Sus scrofa MRPS23 Mitochondrial ribosomal protein S23

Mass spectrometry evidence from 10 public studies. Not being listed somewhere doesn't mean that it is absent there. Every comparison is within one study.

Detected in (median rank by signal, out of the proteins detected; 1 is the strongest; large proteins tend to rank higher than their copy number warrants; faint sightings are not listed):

• anterior pituitary cells — no. 1400 of 6400 (1 study)
• pancreatic ductal organoids — no. 1800 of 8300 (1 study)
• heart left ventricle — no. 1400 of 3500 (1 study)
• liver — no. 2500 of 5600 (1 study)
• duodenum — no. 2100 of 3500 (1 study)
• longissimus dorsi muscle — no. 2500 of 5100 (1 study)
• pancreas — no. 2900 of 6500 (2 studies, 2400 to 3500)
• proximal colon — no. 2200 of 3500 (1 study)
• cecum — no. 2500 of 3500 (1 study)
• endometrium — no. 3400 of 5100 (1 study)
• caudate nucleus — no. 3600 of 5100 (1 study)

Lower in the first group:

• longissimus dorsi muscle of small-body Lijiang pigs; 6 months vs 0 months old, small-body Lijiang pigs: 2.2× (n=3)